Kryptolebias marmoratus XP_017275096.1 – cytosolic non-specific dipeptidase

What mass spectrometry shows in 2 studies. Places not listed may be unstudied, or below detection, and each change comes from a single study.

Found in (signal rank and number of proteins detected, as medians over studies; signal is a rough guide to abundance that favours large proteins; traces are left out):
  liver: no. 120 of 800 (1 study)
  gonad: no. 200 of 370 (1 study)
  forebrain: no. 560 of 1200 (1 study)